**PREPL prolyl endopeptidase-like, Equus caballus**

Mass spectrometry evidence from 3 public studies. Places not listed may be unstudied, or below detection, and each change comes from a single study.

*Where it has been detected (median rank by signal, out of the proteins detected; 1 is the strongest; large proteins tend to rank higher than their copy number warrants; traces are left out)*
  left atrium | no. 1100 of 3100 (3 studies, 690 to 2200)
  left ventricle | no. 1600 of 3600 (2 studies, 990 to 2200)
  right atrium | no. 1800 of 3900 (2 studies, 1100 to 2500)
  right ventricle | no. 2300 of 4600 (1 study)